**Caenorhabditis elegans gei-13, Gex-3-interacting protein 13**

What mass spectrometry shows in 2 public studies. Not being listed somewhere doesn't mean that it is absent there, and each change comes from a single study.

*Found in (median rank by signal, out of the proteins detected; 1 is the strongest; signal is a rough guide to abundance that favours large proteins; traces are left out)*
  whole animal | no. 3800 of 6000 (1 study)

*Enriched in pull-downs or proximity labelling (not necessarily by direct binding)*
  DAF-16::TurboID pull-down vs control line pull-down, wild-type background [streptavidin pull-downs of biotinylated proteins from whole Caenorhabditis elegans animals]: 55-fold (n=3)
  DAF-16::TurboID pull-down in daf-2(e1370) vs control line pull-down [streptavidin pull-downs of biotinylated proteins from whole Caenorhabditis elegans animals]: 120-fold (n=3)